# Aedes aegypti 5577999 (ATP synthase subunit beta)

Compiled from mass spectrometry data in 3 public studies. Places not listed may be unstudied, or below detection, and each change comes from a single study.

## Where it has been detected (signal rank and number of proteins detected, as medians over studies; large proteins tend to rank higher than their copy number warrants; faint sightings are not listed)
- adult female | rank 2 of 450 (1 study)
- larva | rank 3 of 860 (1 study)
- Aag-2 cells (Aedes aegypti with Chikungunya virus) | rank 14 of 1300 (1 study)
- testis (Aedes aegypti with Wolbachia pipientis) | rank 25 of 2400 (1 study)
- Aag-2 cells | rank 23 of 1400 (1 study)
- embryo (Aedes aegypti with Wolbachia pipientis) | rank 35 of 1000 (1 study)